## Insulinase containing protein, expressed (LOC_Os03g21810) in Oryza sativa

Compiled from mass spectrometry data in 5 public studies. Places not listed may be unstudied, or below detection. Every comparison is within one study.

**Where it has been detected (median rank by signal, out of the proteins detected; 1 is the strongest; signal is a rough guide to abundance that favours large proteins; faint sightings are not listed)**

• anther [rank 700 of 1700 (1 study)]
• shoot [rank 1600 of 4300 (1 study)]
• leaf [rank 2200 of 6200 (3 studies, 1500 to 2800)]
• leaf (Oryza sativa with Magnaporthe oryzae) [rank 1400 of 2300 (1 study)]
• shoot (Oryza sativa with Rhizoctonia solani) [rank 2200 of 4300 (1 study)]